Title: XP_020937308.1 cysteine-rich protein 2 isoform X2, Sus scrofa

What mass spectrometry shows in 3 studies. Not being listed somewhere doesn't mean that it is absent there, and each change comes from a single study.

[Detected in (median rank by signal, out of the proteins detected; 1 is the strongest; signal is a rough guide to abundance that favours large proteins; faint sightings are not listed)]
heart; no. 120 of 1300 (2 studies, 110 to 140)
muscle satellite cells; no. 250 of 2700 (1 study)
skeletal muscle (thigh); no. 700 of 1700 (1 study)
skeletal muscle; no. 720 of 1800 (2 studies, 690 to 750)
skeletal muscle (upper arm); no. 750 of 1600 (1 study)